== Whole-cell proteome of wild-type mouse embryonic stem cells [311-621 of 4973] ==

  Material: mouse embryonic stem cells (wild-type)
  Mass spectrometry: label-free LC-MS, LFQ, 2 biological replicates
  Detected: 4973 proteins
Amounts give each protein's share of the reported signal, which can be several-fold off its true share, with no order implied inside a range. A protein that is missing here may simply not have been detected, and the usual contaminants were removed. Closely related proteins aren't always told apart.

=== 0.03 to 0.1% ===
ATP-binding cassette sub-family F member 2 (Abcf2) [Q99LE6]; Apoptotic chromatin condensation inducer in the nucleus (Acin1) [Q9JIX8]; Aconitate hydratase, mitochondrial (Aco2) [Q99KI0]; Beta-actin-like protein 2 (Actbl2) [Q8BFZ3]; Actin, alpha cardiac muscle 1 (Actc1/Acta2/Actg2/…) [P68033]; Actin-related protein 3 (Actr3) [Q99JY9]; Adenylosuccinate synthetase isozyme 2 (Adss2) [P46664]; Activator of 90 kDa heat shock protein ATPase homolog 1 (Ahsa1) [Q8BK64]; Aminoacyl tRNA synthase complex-interacting multifunctional protein 1 (Aimp1) [P31230]; Adenylate kinase 2, mitochondrial (Ak2) [Q9WTP6]; Anillin (Anln) [Q8K298]; Annexin A6 (Anxa6) [P14824]; AP-2 complex subunit beta (Ap2b1) [Q9DBG3]; DNA repair nuclease/redox regulator APEX1 (Apex1) [P28352]; Apoptosis inhibitor 5 (Api5) [O35841]; Adenine phosphoribosyltransferase (Aprt) [P08030]; ADP-ribosylation factor 5 (Arf5) [P84084]; Argininosuccinate synthase (Ass1) [P16460]; Sarcoplasmic/endoplasmic reticulum calcium ATPase 2 (Atp2a2) [O55143]; ATP synthase peripheral stalk subunit OSCP, mitochondrial (Atp5po) [Q9DB20]; V-type proton ATPase catalytic subunit A (Atp6v1a) [P50516]; V-type proton ATPase subunit B, brain isoform (Atp6v1b2) [P62814]; Ataxin-10 (Atxn10) [P28658]; Ataxin-2-like protein (Atxn2l) [Q7TQH0]; Brain acid soluble protein 1 (Basp1) [Q91XV3]; Branched-chain-amino-acid aminotransferase, cytosolic (Bcat1) [P24288].
Bcl-2-associated transcription factor 1 (Bclaf1) [Q8K019]; Transcription factor BTF3 (Btf3) [Q64152]; Mitotic checkpoint protein BUB3 (Bub3) [Q9WVA3]; eIF5-mimic protein 2 (Bzw1) [Q9CQC6]; Carbonic anhydrase 2 (Ca2) [P00920]; Adenylyl cyclase-associated protein 1 (Cap1) [P40124]; F-actin-capping protein subunit beta (Capzb) [P47757]; Cysteine--tRNA ligase, cytoplasmic (Cars1) [Q9ER72]; Chromobox protein homolog 3 (Cbx3) [P23198]; Chromobox protein homolog 5 (Cbx5) [Q61686]; Hsp90 co-chaperone Cdc37 (Cdc37) [Q61081]; Cell division cycle 5-like protein (Cdc5l) [Q6A068]; Cyclin-dependent kinase 1 (Cdk1) [P11440]; Craniofacial development protein 1 (Cfdp1) [O88271]; Cytoskeleton-associated protein 4 (Ckap4) [Q8BMK4]; CCHC-type zinc finger nucleic acid binding protein (Cnbp) [P53996]; Cytosolic non-specific dipeptidase (Cndp2) [Q9D1A2]; Calponin-3 (Cnn3) [Q9DAW9]; CCR4-NOT transcription complex subunit 1 (Cnot1) [Q6ZQ08]; Coatomer subunit alpha (Copa) [Q8CIE6]; Coatomer subunit beta (Copb1) [Q9JIF7]; Cytochrome c oxidase subunit 4 isoform 1, mitochondrial (Cox4i1) [P19783]; Citrate synthase, mitochondrial (Cs) [Q9CZU6]; Cold shock domain-containing protein E1 (Csde1) [Q91W50]; C-terminal-binding protein 2 (Ctbp2) [P56546]; Catenin beta-1 (Ctnnb1) [Q02248].
Catenin delta-1 (Ctnnd1) [P30999]; Cullin-4B (Cul4b) [A2A432]; ATP-dependent RNA helicase DDX1 (Ddx1) [Q91VR5]; Probable ATP-dependent RNA helicase DDX17 (Ddx17) [Q501J6]; ATP-dependent RNA helicase DDX18 (Ddx18) [Q8K363]; ATP-dependent RNA helicase DDX19A (Ddx19a) [Q61655]; Probable ATP-dependent RNA helicase DDX46 (Ddx46) [Q569Z5]; Protein DEK (Dek) [Q7TNV0]; ATP-dependent RNA helicase DHX15 (Dhx15) [O35286]; H/ACA ribonucleoprotein complex subunit DKC1 (Dkc1) [Q9ESX5]; DnaJ homolog subfamily A member 2 (Dnaja2) [Q9QYJ0]; DnaJ homolog subfamily C member 7 (Dnajc7) [Q9QYI3]; DNA (cytosine-5)-methyltransferase 1 (Dnmt1) [P13864]; Dst [H7BX73]; Deoxyuridine 5'-triphosphate nucleotidohydrolase (Dut) [Q9CQ43]; E9Q4S2; 116 kDa U5 small nuclear ribonucleoprotein component (Eftud2) [O08810]; Eukaryotic translation initiation factor 2A (Eif2a) [Q8BJW6]; Eukaryotic translation initiation factor 3 subunit D (Eif3d) [O70194]; Eukaryotic translation initiation factor 3 subunit E (Eif3e) [P60229]; Eukaryotic translation initiation factor 3 subunit F (Eif3f) [Q9DCH4]; Eukaryotic translation initiation factor 3 subunit G (Eif3g) [Q9Z1D1]; Eukaryotic translation initiation factor 3 subunit H (Eif3h) [Q91WK2]; Eukaryotic translation initiation factor 3 subunit I (Eif3i) [Q9QZD9]; Eukaryotic translation initiation factor 3 subunit J-A (Eif3j1/Eif3j2) [Q3UGC7]; Eukaryotic translation initiation factor 3 subunit M (Eif3m) [Q99JX4].
Eukaryotic initiation factor 4A-III (Eif4a3) [Q91VC3]; Eukaryotic translation initiation factor 4B (Eif4b) [Q8BGD9]; Eukaryotic translation initiation factor 5B (Eif5b) [Q05D44]; ELAV-like protein 1 (Elavl1) [P70372]; Protein enabled homolog (Enah) [Q03173]; Enhancer of rudimentary homolog (Erh) [P84089]; Electron transfer flavoprotein subunit alpha, mitochondrial (Etfa) [Q99LC5]; Ezrin (Ezr) [P26040]; Phenylalanine--tRNA ligase alpha subunit (Farsa) [Q8C0C7]; Phenylalanine--tRNA ligase beta subunit (Farsb) [Q9WUA2]; rRNA 2'-O-methyltransferase fibrillarin (Fbl) [P35550]; Fumarate hydratase, mitochondrial (Fh) [P97807]; Peptidyl-prolyl cis-trans isomerase FKBP3 (Fkbp3) [Q62446]; Fascin (Fscn1) [Q61553]; Far upstream element (FUSE) binding protein 3 (Fubp3) [A2AJ72]; RNA-binding protein FXR1 (Fxr1) [Q61584]; Ras GTPase-activating protein-binding protein 2 (G3bp2) [P97379]; Neutral alpha-glucosidase AB (Ganab) [Q8BHN3]; Stalled ribosome sensor GCN1 (Gcn1) [E9PVA8]; Lactoylglutathione lyase (Glo1) [Q9CPU0]; Glutaredoxin-3 (Glrx3) [Q9CQM9]; GMP synthase [glutamine-hydrolyzing] (Gmps) [Q3THK7]; Guanine nucleotide-binding protein G(I)/G(S)/G(T) subunit beta-1 (Gnb1) [P62874]; Guanine nucleotide-binding protein-like 3 (Gnl3) [Q8CI11]; Glucose-6-phosphate isomerase (Gpi) [P06745]; Glutathione S-transferase A4 (Gsta4) [P24472].
GTP-binding protein 4 (Gtpbp4) [Q99ME9]; Histone H1.3 (H1-3) [P43277]; Histone H1.4 (H1-4) [P43274]; Histone H2A.V (H2az2/H2az1) [Q3THW5]; Trifunctional enzyme subunit alpha, mitochondrial (Hadha) [Q8BMS1]; Histone acetyltransferase type B catalytic subunit (Hat1) [Q8BY71]; Host cell factor 1 (Hcfc1) [Q61191]; Histone deacetylase 1 (Hdac1) [O09106]; Hepatoma-derived growth factor (Hdgf) [P51859]; Vigilin (Hdlbp) [Q8VDJ3]; Lymphocyte-specific helicase (Hells) [Q60848]; Hydroxymethylglutaryl-CoA synthase, cytoplasmic (Hmgcs1) [Q8JZK9]; Heterogeneous nuclear ribonucleoprotein U-like protein 2 (Hnrnpul2) [Q00PI9]; E3 ubiquitin-protein ligase HUWE1 (Huwe1) [Q7TMY8]; Hypoxia up-regulated protein 1 (Hyou1) [Q9JKR6]; Isocitrate dehydrogenase [NADP] cytoplasmic (Idh1) [O88844]; Isocitrate dehydrogenase [NAD] subunit alpha, mitochondrial (Idh3a) [Q9D6R2]; Interleukin enhancer-binding factor 2 (Ilf2) [Q9CXY6]; Interleukin enhancer-binding factor 3 (Ilf3) [Q9Z1X4]; Importin-7 (Ipo7) [Q9EPL8]; Ras GTPase-activating-like protein IQGAP1 (Iqgap1) [Q9JKF1]; Far upstream element-binding protein 2 (Khsrp) [Q3U0V1]; Kinesin-1 heavy chain (Kif5b) [Q61768]; LIM and SH3 domain protein 1 (Lasp1) [Q61792]; L-lactate dehydrogenase B chain (Ldhb) [P16125]; DNA ligase 1 (Lig1) [P37913].
Protein lin-28 homolog A (Lin28a) [Q8K3Y3]; Leucine-rich repeat-containing protein 59 (Lrrc59) [Q922Q8]; Actin cross-linking family 7 (Macf1) [B1ARU4]; Microtubule-associated protein 4 (Map4) [P27546]; Mitogen-activated protein kinase 1 (Mapk1) [P63085]; Microtubule-associated protein RP/EB family member 1 (Mapre1) [Q61166]; MARCKS-related protein (Marcksl1) [P28667]; Methionine--tRNA ligase, cytoplasmic (Mars1) [Q68FL6]; S-adenosylmethionine synthase isoform type-2 (Mat2a) [Q3THS6]; Malate dehydrogenase, cytoplasmic (Mdh1) [P14152]; Midasin (Mdn1) [A2ANY6]; Macrophage migration inhibitory factor (Mif) [P34884]; Proliferation marker protein Ki-67 (Mki67) [E9PVX6]; Moesin (Msn) [P26041]; Monofunctional C1-tetrahydrofolate synthase, mitochondrial (Mthfd1l) [Q3V3R1]; Myosin-10 (Myh10) [Q61879]; N-alpha-acetyltransferase 15, NatA auxiliary subunit (Naa15) [Q80UM3]; Nucleosome assembly protein 1-like 4 (Nap1l4) [Q78ZA7]; RNA cytidine acetyltransferase (Nat10) [Q8K224]; Condensin complex subunit 1 (Ncapd2) [Q8K2Z4]; Nucleolar and coiled-body phosphoprotein 1 (Nolc1) [E9Q5C9]; 28S rRNA (cytosine-C(5))-methyltransferase (Nop2) [Q922K7]; NSFL1 cofactor p47 (Nsfl1c) [Q9CZ44]; Nuclear mitotic apparatus protein 1 (Numa1) [E9Q7G0]; Nuclear pore complex protein Nup153 (Nup153) [E9Q3G8]; MKIAA0225 protein (Nup205) [Q6ZQG1].
Nuclear pore complex protein Nup93 (Nup93) [Q8BJ71]; Polyadenylate-binding protein (Pabpc4) [Q6PHQ9]; Parkinson disease protein 7 homolog (Park7) [Q99LX0]; 28 kDa heat- and acid-stable phosphoprotein (Pdap1) [Q3UHX2]; Pyruvate dehydrogenase E1 component subunit alpha, somatic form, mitochondrial (Pdha1) [P35486]; Pyruvate dehydrogenase E1 component subunit beta, mitochondrial (Pdhb) [Q9D051]; Phosphoribosylformylglycinamidine synthase (Pfas) [Q5SUR0]; ATP-dependent 6-phosphofructokinase, liver type (Pfkl) [P12382]; 6-phosphogluconate dehydrogenase, decarboxylating (Pgd) [Q9DCD0]; Phospholipase A-2-activating protein (Plaa) [P27612]; Purine nucleoside phosphorylase (Pnp) [P23492]; DNA-directed RNA polymerase II subunit RPB1 (Polr2a) [P08775]; Peptidyl-prolyl cis-trans isomerase B (Ppib) [P24369]; Protein phosphatase 1G (Ppm1g) [Q61074]; Serine/threonine-protein phosphatase PP1-alpha catalytic subunit (Ppp1ca) [P62137]; Peroxiredoxin-4 (Prdx4) [O08807]; Peroxiredoxin-6 (Prdx6) [O08709]; Protein arginine N-methyltransferase 5 (Prmt5) [Q8CIG8]; Ribose-phosphate pyrophosphokinase 1 (Prps1) [Q9D7G0]; Protein PRRC2C (Prrc2c) [Q3TLH4]; PC4 and SFRS1-interacting protein (Psip1) [Q99JF8]; Proteasome subunit alpha type-1 (Psma1) [Q9R1P4]; Proteasome subunit alpha type-5 (Psma5) [Q9Z2U1]; Proteasome subunit alpha type-6 (Psma6) [Q9QUM9]; Proteasome subunit alpha type-7 (Psma7) [Q9Z2U0]; Proteasome subunit beta type-1 (Psmb1) [O09061].
Proteasome subunit beta type-2 (Psmb2) [Q9R1P3]; Proteasome subunit beta type-5 (Psmb5) [O55234]; 26S proteasome regulatory subunit 4 (Psmc1) [P62192]; 26S proteasome regulatory subunit 6A (Psmc3) [O88685]; 26S proteasome regulatory subunit 6B (Psmc4) [P54775]; 26S proteasome regulatory subunit 8 (Psmc5) [P62196]; 26S proteasome regulatory subunit 10B (Psmc6) [P62334]; 26S proteasome non-ATPase regulatory subunit 1 (Psmd1) [Q3TXS7]; 26S proteasome non-ATPase regulatory subunit 11 (Psmd11) [Q8BG32]; 26S proteasome non-ATPase regulatory subunit 12 (Psmd12) [Q9D8W5]; 26S proteasome non-ATPase regulatory subunit 13 (Psmd13) [Q9WVJ2]; 26S proteasome non-ATPase regulatory subunit 3 (Psmd3) [P14685]; 26S proteasome non-ATPase regulatory subunit 6 (Psmd6) [Q99JI4]; Prostaglandin E synthase 3 (Ptges3) [Q9R0Q7]; Poly(U)-binding-splicing factor PUF60 (Puf60) [Q3UEB3]; Glutamine--tRNA ligase (Qars1) [Q8BML9]; Ras-related protein Rab-11B (Rab11b/Rab11a) [P46638]; Ras-related protein Rab-1A (Rab1a) [P62821]; Ras-related protein Rab-7a (Rab7a) [P51150]; UV excision repair protein RAD23 homolog B (Rad23b) [P54728]; RNA-binding protein Raly (Raly) [Q64012]; Ran GTPase-activating protein 1 (Rangap1) [P46061]; Histone-binding protein RBBP7 (Rbbp7) [Q60973]; RNA-binding protein 14 (Rbm14) [Q8C2Q3]; RNA-binding protein 39 (Rbm39) [Q8VH51]; Large ribosomal subunit protein eL21 (Rpl21) [O09167].
Large ribosomal subunit protein eL27 (Rpl27) [P61358]; Large ribosomal subunit protein eL34 (Rpl34) [Q9D1R9]; Large ribosomal subunit protein uL29 (Rpl35) [Q6ZWV7]; Large ribosomal subunit protein eL36 (Rpl36) [P47964]; Large ribosomal subunit protein eL42 (Rpl36a) [P83882]; Large ribosomal subunit protein eL43 (Rpl37a) [P61514]; Large ribosomal subunit protein eL38 (Rpl38) [Q9JJI8]; Large ribosomal subunit protein P1 (Rplp1) [P47955]; Dolichyl-diphosphooligosaccharide--protein glycosyltransferase subunit 1 (Rpn1) [Q91YQ5]; Small ribosomal subunit protein eS10 (Rps10) [P63325]; Small ribosomal subunit protein uS19 (Rps15) [P62843]; Small ribosomal subunit protein uS12 (Rps23) [P62267]; Small ribosomal subunit protein eS24 (Rps24) [P62849]; Small ribosomal subunit protein eS26 (Rps26) [P62855]; Small ribosomal subunit protein eS28 (Rps28) [P62858]; Ribonucleoside-diphosphate reductase large subunit (Rrm1) [P07742]; Ribonucleoside-diphosphate reductase subunit M2 (Rrm2) [P11157]; RRP12-like protein (Rrp12) [Q6P5B0]; RNA-splicing ligase RtcB homolog (Rtcb) [Q99LF4]; Reticulon-4 (Rtn4) [Q99P72]; SUMO-activating enzyme subunit 1 (Sae1) [Q9R1T2]; Scaffold attachment factor B1 (Safb) [D3YXK2]; Serine--tRNA ligase, cytoplasmic (Sars1) [P26638]; Succinate dehydrogenase [ubiquinone] flavoprotein subunit, mitochondrial (Sdha) [Q8K2B3]; Septin-11 (Septin11) [Q8C1B7]; Septin-7 (Septin7) [O55131].
Splicing factor 1 (Sf1) [Q64213]; Splicing factor 3A subunit 1 (Sf3a1) [Q8K4Z5]; Splicing factor 3A subunit 3 (Sf3a3) [Q9D554]; Splicing factor 3B subunit 2 (Sf3b2) [Q3UJB0]; Splicing factor 3B subunit 3 (Sf3b3) [Q921M3]; 14-3-3 protein sigma (Sfn) [O70456]; Serine hydroxymethyltransferase, cytosolic (Shmt1) [P50431]; S-phase kinase-associated protein 1 (Skp1) [Q9WTX5]; ADP/ATP translocase 1 (Slc25a4) [P48962]; Solute carrier family 2, facilitated glucose transporter member 3 (Slc2a3) [P32037]; Amino acid transporter heavy chain SLC3A2 (Slc3a2) [P10852]; SWI/SNF-related matrix-associated actin-dependent regulator of chromatin subfamily A member 5 (Smarca5) [Q91ZW3]; SWI/SNF complex subunit SMARCC1 (Smarcc1) [P97496]; Structural maintenance of chromosomes protein 2 (Smc2) [Q8CG48]; Structural maintenance of chromosomes protein 3 (Smc3) [Q9CW03]; Structural maintenance of chromosomes protein 4 (Smc4) [Q8CG47]; Staphylococcal nuclease domain-containing protein 1 (Snd1) [Q78PY7]; U2 small nuclear ribonucleoprotein A' (Snrpa1) [P57784]; Small nuclear ribonucleoprotein Sm D2 (Snrpd2) [P62317]; Small nuclear ribonucleoprotein Sm D3 (Snrpd3) [P62320]; NHP2-like protein 1 (Snu13) [Q9D0T1]; Sepiapterin reductase (Spr) [Q91XH5]; Spermidine synthase (Srm) [Q64674]; Serrate RNA effector molecule homolog (Srrt) [Q99MR6]; Serine/arginine-rich splicing factor 3 (Srsf3) [P84104]; Serine/arginine-rich splicing factor 6 (Srsf6) [Q3TWW8].
Serine/arginine-rich splicing factor 7 (Srsf7) [Q8BL97]; FACT complex subunit SSRP1 (Ssrp1) [Q08943]; Signal transducing adapter molecule 2 (Stam2) [O88811]; Stathmin (Stmn1) [P54227]; Stathmin-2 (Stmn2) [P55821]; Serine-threonine kinase receptor-associated protein (Strap) [Q9Z1Z2]; Succinate--CoA ligase [GDP-forming] subunit beta, mitochondrial (Suclg2) [Q9Z2I8]; FACT complex subunit SPT16 (Supt16h) [Q920B9]; Transcription elongation factor SPT5 (Supt5h) [O55201]; Heterogeneous nuclear ribonucleoprotein Q (Syncrip) [Q7TMK9]; Transgelin-2 (Tagln2) [Q9WVA4]; Transcription elongation factor A protein 1 (Tcea1) [P10711]; Transcription elongation regulator 1 (Tcerg1) [Q8CGF7]; Treacle protein (Tcof1) [O08784]; Transferrin receptor protein 1 (Tfrc) [Q62351]; Thimet oligopeptidase (Thop1) [Q8C1A5]; Thyroid hormone receptor-associated protein 3 (Thrap3) [Q569Z6]; Tight junction protein 2 (Tjp2) [Q9Z0U1]; Lamina-associated polypeptide 2, isoforms alpha/zeta (Tmpo) [Q61033]; Transportin-1 (Tnpo1) [Q8BFY9]; DNA topoisomerase 1 (Top1) [Q04750]; Tripeptidyl-peptidase 2 (Tpp2) [Q64514]; Heat shock protein 75 kDa, mitochondrial (Trap1) [Q9CQN1]; E3 ubiquitin-protein ligase TRIP12 (Trip12) [G5E870]; Tubulin beta-2B chain (Tubb2b) [Q9CWF2]; Elongation factor Tu, mitochondrial (Tufm) [Q8BFR5].
Thioredoxin-like protein 1 (Txnl1) [Q8CDN6]; Splicing factor U2AF 35 kDa subunit (U2af1) [Q9D883]; Splicing factor U2AF 65 kDa subunit (U2af2) [P26369]; Ubiquitin-associated protein 2-like (Ubap2l) [Q80X50]; Ubiquitin-conjugating enzyme E2 L3 (Ube2l3) [P68037]; Ubiquitin-conjugating enzyme E2 N (Ube2n) [P61089]; Ubiquitin-conjugating enzyme E2 variant 1 (Ube2v1) [Q9CZY3]; Uridine 5'-monophosphate synthase (Umps) [P13439]; Regulator of nonsense transcripts 1 (Upf1) [Q9EPU0]; Uridine phosphorylase 1 (Upp1) [P52624]; Cytochrome b-c1 complex subunit 1, mitochondrial (Uqcrc1) [Q9CZ13]; Cytochrome b-c1 complex subunit 2, mitochondrial (Uqcrc2) [Q9DB77]; Ubiquitin carboxyl-terminal hydrolase 14 (Usp14) [Q9JMA1]; Ubiquitin carboxyl-terminal hydrolase 5 (Usp5) [P56399]; Ubiquitin carboxyl-terminal hydrolase 7 (Usp7) [Q6A4J8]; Ubiquitin carboxyl-terminal hydrolase 9X (Usp9x) [P70398]; Undifferentiated embryonic cell transcription factor 1 (Utf1) [Q6J1H4]; Small subunit processome component 20 homolog (Utp20) [Q5XG71]; Vinculin (Vcl) [Q64727]; Non-selective voltage-gated ion channel VDAC2 (Vdac2) [Q60930]; Vimentin (Vim) [P20152]; Vacuolar protein sorting-associated protein 35 (Vps35) [Q9EQH3]; Tyrosine--tRNA ligase (Yars1) [A2A7S7]; Y-box-binding protein 3 (Ybx3) [Q9JKB3]; 14-3-3 protein beta/alpha (Ywhab) [Q9CQV8].